COLlagen (col-41) in Caenorhabditis elegans

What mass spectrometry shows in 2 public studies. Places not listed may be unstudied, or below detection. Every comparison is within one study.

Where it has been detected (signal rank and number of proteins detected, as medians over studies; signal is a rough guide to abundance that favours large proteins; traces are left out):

- larva: rank 1200 of 3300 (1 study)
- young adult: rank 2600 of 4900 (1 study)

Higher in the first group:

- whole daf-2(e1370) mutant Caenorhabditis elegans larvae | L3 larvae (exiting dauer) vs dauer larvae | quantified only in L3 larva (n=3)